== Tc00.1047053503611.20 – Ribosomal protein L24, putative in Trypanosoma cruzi ==

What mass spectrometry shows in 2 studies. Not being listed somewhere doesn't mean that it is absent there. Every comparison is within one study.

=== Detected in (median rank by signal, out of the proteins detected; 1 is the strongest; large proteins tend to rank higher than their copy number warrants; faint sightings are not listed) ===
  cultured cells: #75 of 1900 (1 study)
  amastigotes: #120 of 4700 (1 study)
  cultured cells: #81 of 1900 (1 study)
  epimastigotes: #230 of 7500 (1 study)
  trypomastigotes: #230 of 3400 (1 study)